Muc4 (Mucin-4) in Mus musculus [Q8JZM8]

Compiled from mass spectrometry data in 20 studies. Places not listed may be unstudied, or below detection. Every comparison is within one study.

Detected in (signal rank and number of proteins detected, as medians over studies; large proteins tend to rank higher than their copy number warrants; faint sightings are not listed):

bloodstream-form parasites (Trypanosoma brucei brucei with Mus musculus); rank 160 of 5300 (1 study)
tear fluid; rank 160 of 1300 (2 studies, 110 to 210)
cornea (Mus musculus with Homo sapiens); rank 400 of 830 (1 study)
cornea; rank 460 of 1000 (2 studies, 400 to 520)
feces (microbial community with Mus musculus); rank 500 of 750 (1 study)
bronchoalveolar lavage fluid; rank 950 of 1900 (2 studies, 170 to 1700)
cortical GFP-negative cells; rank 1600 of 4700 (1 study)
colon epithelium (Mus musculus with Citrobacter rodentium); rank 1800 of 6300 (1 study)
colon epithelial cells; rank 2200 of 6800 (3 studies, 1400 to 3500)
saliva; rank 1600 of 2200 (1 study)
proximal colon; rank 3600 of 5900 (1 study)
distal colon; rank 3700 of 6000 (1 study)
intestinal epithelial cells; rank 4200 of 7300 (1 study)
colon; rank 5100 of 8700 (2 studies, 3800 to 6400)

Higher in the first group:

wild-type C. rodentium-attached cells (6 dpi) vs uninfected — EpCAM+ colonic epithelial cells sorted from distal colon of C57BL/6 mice — 1.5x (n=3)
CRM12 C. rodentium-attached cells (6 dpi) vs uninfected — EpCAM+ colonic epithelial cells sorted from distal colon of C57BL/6 mice — 1.7x (n=3)
C. rodentium-attached vs non-attached cells, CRM12 infection at 6 dpi — EpCAM+ colonic epithelial cells sorted from distal colon of C57BL/6 mice — 1.5x (n=3)
differentiated enterocyte-like state (Wnt inhibition with IWP-2) vs crypt-like state (Wnt stimulation with CHIR99021) — mini-gut organoids grown from mouse Lgr5+ intestinal stem cells in Matrigel — 1.9x (n=3)
differentiated (Wnt inhibition, IWP-2) vs crypt-like (Wnt stimulation, CHIR99021) — mini-gut organoids grown in Matrigel from mouse Lgr5+ intestinal stem cells — 1.9x (n=3)

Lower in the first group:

corneal abrasion (18 h) vs basal, in Pax6+/+ mice — tears of adult female mice — 2.3x (n=5)
corneal abrasion (18 h) vs basal, in Pax6+/- mutant mice — tears of adult female mice — 2x (n=5)
corneal abrasion (18 h) vs basal, in Pax6+/+ mice — tears of adult male mice — 2x (n=5)
corneal abrasion (18 h) vs basal, in Pax6+/- mutant mice — tears of adult male mice — 2x (n=5)